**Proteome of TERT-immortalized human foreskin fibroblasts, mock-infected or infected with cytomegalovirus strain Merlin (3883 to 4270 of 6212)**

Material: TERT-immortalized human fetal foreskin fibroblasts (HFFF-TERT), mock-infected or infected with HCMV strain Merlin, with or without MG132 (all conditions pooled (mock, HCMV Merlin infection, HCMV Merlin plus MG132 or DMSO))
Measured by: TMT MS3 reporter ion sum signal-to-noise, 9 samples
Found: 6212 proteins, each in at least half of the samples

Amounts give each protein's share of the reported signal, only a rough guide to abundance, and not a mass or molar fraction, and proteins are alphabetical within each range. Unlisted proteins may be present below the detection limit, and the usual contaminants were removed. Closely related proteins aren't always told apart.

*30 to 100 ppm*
AAMP Angio-associated migratory cell protein
ABCD1 ATP-binding cassette sub-family D member 1
ACAD8 Isobutyryl-CoA dehydrogenase, mitochondrial
ACOT8 Acyl-coenzyme A thioesterase 8
ACP2 Lysosomal acid phosphatase
ACYP2 Acylphosphatase-2
ADH1B All-trans-retinol dehydrogenase [NAD(+)] ADH1B
AFTPH Aftiphilin
AGAP3 Arf-GAP with GTPase, ANK repeat and PH domain-containing protein 3
AGO3 Protein argonaute-3
AHDC1 Transcription factor Gibbin
AK5 Adenylate kinase isoenzyme 5
AKR1C3 Aldo-keto reductase family 1 member C3
ARB2A Cotranscriptional regulator ARB2A
ARID2 AT-rich interactive domain-containing protein 2
ARID5B AT-rich interactive domain-containing protein 5B
ARK2N Protein ARK2N
ARL6IP5 PRA1 family protein 3
ARSK Arylsulfatase K
ASXL2 Putative Polycomb group protein ASXL2
ATG5 Autophagy protein 5
ATP5ME ATP synthase F(0) complex subunit e, mitochondrial
ATPAF1 ATP synthase mitochondrial F1 complex assembly factor 1
AVEN Cell death regulator Aven
AVL9 Late secretory pathway protein AVL9 homolog
BABAM2 BRISC and BRCA1-A complex member 2
BCL9L B-cell CLL/lymphoma 9-like protein
BECN1 Beclin-1
BLZF1 Golgin-45
BPHL Serine hydrolase BPHL
BRK1 Protein BRICK1
BSDC1 BSD domain-containing protein 1
BYSL Bystin
CABIN1 Calcineurin-binding protein cabin-1
CAMK1D Calcium/calmodulin-dependent protein kinase type 1D
CAMK2G Calcium/calmodulin-dependent protein kinase type II subunit gamma
CAMSAP1 Calmodulin-regulated spectrin-associated protein 1
CAPN7 Calpain-7
CASKIN2 Caskin-2
CASP3 Caspase-3
CAV2 Caveolin-2
CCDC186 Coiled-coil domain-containing protein 186
CCDC9 Coiled-coil domain-containing protein 9
CCDC90B Coiled-coil domain-containing protein 90B, mitochondrial
CCNB1 G2/mitotic-specific cyclin-B1
CCNB3 G2/mitotic-specific cyclin-B3
CD276 CD276 antigen
CD46 Membrane cofactor protein
CD9 CD9 antigen
CDC25B M-phase inducer phosphatase 2
CDC42EP1 Cdc42 effector protein 1
CDK12 Cyclin-dependent kinase 12
CDK4 Cyclin-dependent kinase 4
CDR2L Cerebellar degeneration-related protein 2-like
CEP290 Centrosomal protein of 290 kDa
CEP97 Centrosomal protein of 97 kDa
CFDP1 Craniofacial development protein 1
CGGBP1 CGG triplet repeat-binding protein 1
CHEK1 Serine/threonine-protein kinase Chk1
CHMP1A Charged multivesicular body protein 1a
CIAO1 Probable cytosolic iron-sulfur protein assembly protein CIAO1
CISD1 CDGSH iron-sulfur domain-containing protein 1
CLDND1 Claudin domain-containing protein 1
CLK1 Dual specificity protein kinase CLK1
CLSPN Claspin
CMC1 COX assembly mitochondrial protein homolog
CNBP CCHC-type zinc finger nucleic acid binding protein
CNOT10 CCR4-NOT transcription complex subunit 10
CNOT2 CCR4-NOT transcription complex subunit 2
COMMD3 COMM domain-containing protein 3
COMMD8 COMM domain-containing protein 8
COX19 Cytochrome c oxidase assembly protein COX19
CPEB2 Cytoplasmic polyadenylation element-binding protein 2
CPEB4 Cytoplasmic polyadenylation element-binding protein 4
CRIP1 Cysteine-rich protein 1
CTNNAL1 Alpha-catulin
DBR1 Lariat debranching enzyme
DCAF6 DDB1- and CUL4-associated factor 6
DCAKD Dephospho-CoA kinase domain-containing protein
DCUN1D5 DCN1-like protein 5
DCXR L-xylulose reductase
DDX19A ATP-dependent RNA helicase DDX19A
DDX3Y ATP-dependent RNA helicase DDX3Y
DENR Density-regulated protein
DHX33 ATP-dependent RNA helicase DHX33
DHX37 Probable ATP-dependent RNA helicase DHX37
DLGAP4 Disks large-associated protein 4
DNAJB12 DnaJ homolog subfamily B member 12
DOP1B Protein DOP1B
DTL Denticleless protein homolog
DUSP12 Dual specificity protein phosphatase 12
DUT Deoxyuridine 5'-triphosphate nucleotidohydrolase, mitochondrial
DVL2 Segment polarity protein dishevelled homolog DVL-2
DVL3 Segment polarity protein dishevelled homolog DVL-3
ECM1 Extracellular matrix protein 1
EFEMP1 EGF-containing fibulin-like extracellular matrix protein 1
EML1 Echinoderm microtubule-associated protein-like 1
EML2 Echinoderm microtubule-associated protein-like 2
EPN1 Epsin-1
ERAL1 GTPase Era, mitochondrial
EXOSC1 Exosome complex component CSL4
EXOSC8 Exosome complex component RRP43
FAM136A Protein FAM136A
FARP2 FERM, ARHGEF and pleckstrin domain-containing protein 2
FASTKD2 FAST kinase domain-containing protein 2, mitochondrial
FBXO28 F-box only protein 28
FGFR1OP2 FGFR1 oncogene partner 2
FHIP2B FHF complex subunit HOOK-interacting protein 2B
FIBP Acidic fibroblast growth factor intracellular-binding protein
FKBP11 Peptidyl-prolyl cis-trans isomerase FKBP11
FN3KRP Ketosamine-3-kinase
FNIP1 Folliculin-interacting protein 1
FNTA Protein farnesyltransferase/geranylgeranyltransferase type-1 subunit alpha
FRMD6 FERM domain-containing protein 6
FUCA1 Tissue alpha-L-fucosidase
FUT8 Alpha-(1,6)-fucosyltransferase
GALNS N-acetylgalactosamine-6-sulfatase
GCDH Glutaryl-CoA dehydrogenase, mitochondrial
GGA2 ADP-ribosylation factor-binding protein GGA2
GIT1 ARF GTPase-activating protein GIT1
GNG12 Guanine nucleotide-binding protein G(I)/G(S)/G(O) subunit gamma-12
GNL3L Guanine nucleotide-binding protein-like 3-like protein
GNPTAB N-acetylglucosamine-1-phosphotransferase subunits alpha/beta
GOLPH3 Golgi phosphoprotein 3
GPT2 Alanine aminotransferase 2
GPX1 Glutathione peroxidase 1
GPX4 Phospholipid hydroperoxide glutathione peroxidase GPX4
GTF2B Transcription initiation factor IIB
GTF2H1 General transcription factor IIH subunit 1
GTF2H3 General transcription factor IIH subunit 3
GTF2H4 General transcription factor IIH subunit 4
GTF3C2 General transcription factor 3C polypeptide 2
GTPBP10 GTP-binding protein 10
HINT2 Adenosine 5'-monophosphoramidase HINT2
HLA-E HLA class I histocompatibility antigen, alpha chain E
HMGA2 High mobility group protein HMGI-C
HS2ST1 Heparan sulfate 2-O-sulfotransferase 1
HSDL1 Inactive hydroxysteroid dehydrogenase-like protein 1
HSPA13 Heat shock 70 kDa protein 13
HSPB6 Heat shock protein beta-6
IBTK Inhibitor of Bruton tyrosine kinase
IDUA Alpha-L-iduronidase
IFT81 Intraflagellar transport protein 81 homolog
INTS10 Integrator complex subunit 10
IRF2BP1 Interferon regulatory factor 2-binding protein 1
ISOC2 Isochorismatase domain-containing protein 2
ITPA Inosine triphosphate pyrophosphatase
KATNB1 Katanin p80 WD40 repeat-containing subunit B1
KIAA1143 Uncharacterized protein KIAA1143
KIDINS220 Kinase D-interacting substrate of 220 kDa
KRAS GTPase KRas
LAMTOR4 Ragulator complex protein LAMTOR4
LARP6 La-related protein 6
LBR Delta(14)-sterol reductase LBR
LENG8 Leukocyte receptor cluster member 8
LEO1 RNA polymerase-associated protein LEO1
LIMK2 LIM domain kinase 2
LIX1L LIX1-like protein
LMF2 Lipase maturation factor 2
LRRC8C Volume-regulated anion channel subunit LRRC8C
LRRC8D Volume-regulated anion channel subunit LRRC8D
LRWD1 Leucine-rich repeat and WD repeat-containing protein 1
LSM1 U6 snRNA-associated Sm-like protein LSm1
LSM4 U6 snRNA-associated Sm-like protein LSm4
LTBR Tumor necrosis factor receptor superfamily member 3
MAEA E3 ubiquitin-protein transferase MAEA
MAGED1 Melanoma-associated antigen D1
MALT1 Mucosa-associated lymphoid tissue lymphoma translocation protein 1
MBD3 Methyl-CpG-binding domain protein 3
MED22 Mediator of RNA polymerase II transcription subunit 22
METTL13 eEF1A lysine and N-terminal methyltransferase
METTL3 N(6)-adenosine-methyltransferase catalytic subunit METTL3
MGLL Monoglyceride lipase
MIF4GD MIF4G domain-containing protein
MINDY3 Ubiquitin carboxyl-terminal hydrolase MINDY-3
MMAA Methylmalonic aciduria type A protein, mitochondrial
MMAB Corrinoid adenosyltransferase MMAB
MOCS3 Adenylyltransferase and sulfurtransferase MOCS3
MRPL19 Large ribosomal subunit protein bL19m
MRPL20 Large ribosomal subunit protein bL20m
MRPL23 Large ribosomal subunit protein uL23m
MRPL28 Large ribosomal subunit protein bL28m
MRPL58 Large ribosomal subunit protein mL62
MSH3 DNA mismatch repair protein Msh3
MSI2 RNA-binding protein Musashi homolog 2
MSRA Mitochondrial peptide methionine sulfoxide reductase
MT2A Metallothionein-2
MTMR1 Phosphatidylinositol-3-phosphate phosphatase MTMR1
MTPN Myotrophin
MYCBP c-Myc-binding protein
MYD88 Myeloid differentiation primary response protein MyD88
NACAD NAC-alpha domain-containing protein 1
NAPRT Nicotinate phosphoribosyltransferase
NAV2 Neuron navigator 2
NCAPD3 Condensin-2 complex subunit D3
NCK1 SH2/SH3 adapter protein NCK1
NCS1 Neuronal calcium sensor 1
NDST1 Bifunctional heparan sulfate N-deacetylase/N-sulfotransferase 1
NDUFAF5 Arginine-hydroxylase NDUFAF5, mitochondrial
NDUFB3 NADH dehydrogenase [ubiquinone] 1 beta subcomplex subunit 3
NEK6 Serine/threonine-protein kinase Nek6
NELFCD Negative elongation factor C/D
NFIA Nuclear factor 1 A-type
NFRKB Nuclear factor related to kappa-B-binding protein
NFS1 Cysteine desulfurase
NFU1 NFU1 iron-sulfur cluster scaffold homolog, mitochondrial
NHP2 H/ACA ribonucleoprotein complex subunit 2
NIPSNAP1 Protein NipSnap homolog 1
NMT2 Glycylpeptide N-tetradecanoyltransferase 2
NOP9 Nucleolar protein 9
NSD2 Histone-lysine N-methyltransferase NSD2
NSL1 Kinetochore-associated protein NSL1 homolog
NTAN1 Protein N-terminal asparagine amidohydrolase
NUBPL Iron-sulfur cluster transfer protein NUBPL
NVL Nuclear valosin-containing protein-like
OLFML3 Olfactomedin-like protein 3
ORC5 Origin recognition complex subunit 5
OSBPL11 Oxysterol-binding protein-related protein 11
OSGEPL1 tRNA N6-adenosine threonylcarbamoyltransferase, mitochondrial
OSMR Oncostatin-M-specific receptor subunit beta
OTULIN Ubiquitin thioesterase otulin
P2RX4 P2X purinoceptor 4
PAIP1 Polyadenylate-binding protein-interacting protein 1
PARD3B Partitioning defective 3 homolog B
PCOLCE Procollagen C-endopeptidase enhancer 1
PCYT2 Ethanolamine-phosphate cytidylyltransferase
PDE5A cGMP-specific 3',5'-cyclic phosphodiesterase
PDPK1 3-phosphoinositide-dependent protein kinase 1
PEX3 Peroxisomal biogenesis factor 3
PHAX Phosphorylated adapter RNA export protein
PHC2 Polyhomeotic-like protein 2
PIBF1 Progesterone-induced-blocking factor 1
PIEZO1 Piezo-type mechanosensitive ion channel component 1
PIGT GPI-anchor transamidase component PIGT
PIH1D1 PIH1 domain-containing protein 1
PMM1 Phosphomannomutase 1
PNPO Pyridoxine-5'-phosphate oxidase
POLR3C DNA-directed RNA polymerase III subunit RPC3
PPL Periplakin
PPP1R37 Protein phosphatase 1 regulatory subunit 37
PRAF2 PRA1 family protein 2
PRKD1 Serine/threonine-protein kinase D1
PRPF38B Pre-mRNA-splicing factor 38B
PRPF39 Pre-mRNA-processing factor 39
PRPS1 Ribose-phosphate pyrophosphokinase 1
PRPS2 Ribose-phosphate pyrophosphokinase 2
PRXL2B Prostamide/prostaglandin F synthase
PSMB10 Proteasome subunit beta type-10
PTGIS Prostacyclin synthase
PTPRG Receptor-type tyrosine-protein phosphatase gamma
PTPRM Receptor-type tyrosine-protein phosphatase mu
PUM2 Pumilio homolog 2
PURB Transcriptional regulator protein Pur-beta
PWP1 Periodic tryptophan protein 1 homolog
PYM1 Partner of Y14 and mago
QSOX1 Sulfhydryl oxidase 1
QTRT2 Queuine tRNA-ribosyltransferase accessory subunit 2
RAB24 Ras-related protein Rab-24
RAB31 Ras-related protein Rab-31
RAB8B Ras-related protein Rab-8B
RABGGTA Geranylgeranyl transferase type-2 subunit alpha
RASSF1 Ras association domain-containing protein 1
RBFOX2 RNA binding protein fox-1 homolog 2
RBPJ Recombining binding protein suppressor of hairless
RBPMS RNA-binding protein with multiple splicing
RDH14 Retinol dehydrogenase 14
RECQL5 ATP-dependent DNA helicase Q5
RELCH RAB11-binding protein RELCH
RFLNB Refilin-B
RHOA Transforming protein RhoA
RHOT1 Mitochondrial Rho GTPase 1
RIN1 Ras and Rab interactor 1
RIOX2 Ribosomal oxygenase 2
RMND1 Required for meiotic nuclear division protein 1 homolog
RPL22L1 Ribosomal protein eL22-like
RPS6KA4 Ribosomal protein S6 kinase alpha-4
RRAGB Ras-related GTP-binding protein B
RSL24D1 Probable ribosome biogenesis protein RLP24
RSRC2 Arginine/serine-rich coiled-coil protein 2
RTN2 Reticulon-2
RUSF1 RUS family member 1
SAMD4A Protein Smaug homolog 1
SAMD9 Sterile alpha motif domain-containing protein 9
SAP130 Histone deacetylase complex subunit SAP130
SAP30 Histone deacetylase complex subunit SAP30
SARM1 NAD(+) hydrolase SARM1
SCAMP1 Secretory carrier-associated membrane protein 1
SEMA7A Semaphorin-7A
SGF29 SAGA-associated factor 29
SHCBP1 SHC SH2 domain-binding protein 1
SIRPA Tyrosine-protein phosphatase non-receptor type substrate 1
SLC25A10 Mitochondrial dicarboxylate carrier
SLC2A1 Solute carrier family 2, facilitated glucose transporter member 1
SLC30A1 Proton-coupled zinc antiporter SLC30A1
SLC33A1 Acetyl-coenzyme A transporter 1
SLC38A1 Sodium-coupled neutral amino acid symporter 1
SLC4A7 Sodium bicarbonate cotransporter 3
SLC8A1 Sodium/calcium exchanger 1
SMAP2 Stromal membrane-associated protein 2
SMARCD1 SWI/SNF-related matrix-associated actin-dependent regulator of chromatin subfamily D member 1
SMURF2 E3 ubiquitin-protein ligase SMURF2
SMYD2 N-lysine methyltransferase SMYD2
SNRPC U1 small nuclear ribonucleoprotein C
SNX8 Sorting nexin-8
SPAG7 Sperm-associated antigen 7
SPG11 Spatacsin
SPRYD7 SPRY domain-containing protein 7
SRCAP Helicase SRCAP
STARD13 StAR-related lipid transfer protein 13
STK25 Serine/threonine-protein kinase 25
STX16 Syntaxin-16
STX3 Syntaxin-3
STX8 Syntaxin-8
SUMO1 Small ubiquitin-related modifier 1
SUOX Sulfite oxidase, mitochondrial
SYTL4 Synaptotagmin-like protein 4
TAF4 Transcription initiation factor TFIID subunit 4
TAF5 Transcription initiation factor TFIID subunit 5
TAF6L TAF6-like RNA polymerase II p300/CBP-associated factor-associated factor 65 kDa subunit 6L
TBC1D24 TBC1 domain family member 24
TBC1D4 TBC1 domain family member 4
TCF12 Transcription factor 12
TCF20 Transcription factor 20
TCP11L1 T-complex protein 11-like protein 1
TELO2 Telomere length regulation protein TEL2 homolog
TIMM13 Mitochondrial import inner membrane translocase subunit Tim13
TMCO1 Calcium load-activated calcium channel
TMEM119 Transmembrane protein 119
TMEM131 Transmembrane protein 131
TMEM192 Transmembrane protein 192
TMEM263 Transmembrane protein 263
TMEM39A Transmembrane protein 39A
TMEM70 Transmembrane protein 70, mitochondrial
TMOD1 Tropomodulin-1
TOM1 Target of Myb1 membrane trafficking protein
TOMM5 Mitochondrial import receptor subunit TOM5 homolog
TOR4A Torsin-4A
TP53RK EKC/KEOPS complex subunit TP53RK
TPRG1L Tumor protein p63-regulated gene 1-like protein
TRA2A Transformer-2 protein homolog alpha
TRABD TraB domain-containing protein
TRAF5 TNF receptor-associated factor 5
TRAPPC5 Trafficking protein particle complex subunit 5
TRAPPC6B Trafficking protein particle complex subunit 6B
TRIM5 Tripartite motif-containing protein 5
TRIM56 E3 ubiquitin-protein ligase TRIM56
TRMT2A tRNA (uracil-5-)-methyltransferase homolog A
TRMT61A tRNA (adenine(58)-N(1))-methyltransferase catalytic subunit TRMT61A
TRPM4 Transient receptor potential cation channel subfamily M member 4
TRPS1 Zinc finger transcription factor Trps1
TRX2 Triplex capsid protein 2 from Human cytomegalovirus
TSEN34 tRNA-splicing endonuclease subunit Sen34
TSPYL1 Testis-specific Y-encoded-like protein 1
TUT7 Terminal uridylyltransferase 7
TWSG1 Twisted gastrulation protein homolog 1
TXN2 Thioredoxin, mitochondrial
UBE2V2 Ubiquitin-conjugating enzyme E2 variant 2
UBL7 Ubiquitin-like protein 7
UBR7 Putative E3 ubiquitin-protein ligase UBR7
UBXN7 UBX domain-containing protein 7
UCK2 Uridine-cytidine kinase 2
UGCG Ceramide glucosyltransferase
UL43 Tegument protein UL43 from Human cytomegalovirus
ULBP2 UL16-binding protein 2
UNC119B Protein unc-119 homolog B
UPF3B Regulator of nonsense transcripts 3B
UQCRQ Cytochrome b-c1 complex subunit 8
USP13 Ubiquitin carboxyl-terminal hydrolase 13
USP53 Ubiquitin carboxyl-terminal hydrolase 53
UTP18 U3 small nucleolar RNA-associated protein 18 homolog
VAMP2 Vesicle-associated membrane protein 2
VEZT Vezatin
VKORC1L1 Vitamin K epoxide reductase complex subunit 1-like protein 1
VTA1 Vacuolar protein sorting-associated protein VTA1 homolog
VTI1B Vesicle transport through interaction with t-SNAREs homolog 1B
WDR12 Ribosome biogenesis protein WDR12
WDR33 pre-mRNA 3' end processing protein WDR33
YEATS4 YEATS domain-containing protein 4
YTHDF1 YTH domain-containing family protein 1
ZBTB11 Zinc finger and BTB domain-containing protein 11
ZBTB7A Zinc finger and BTB domain-containing protein 7A
ZCCHC9 Zinc finger CCHC domain-containing protein 9
ZMYM3 Zinc finger MYM-type protein 3
ZNF346 Zinc finger protein 346
ZNF451 E3 SUMO-protein ligase ZNF451
ZNF644 Zinc finger protein 644
ZNF800 Zinc finger protein 800
ZWILCH Protein zwilch homolog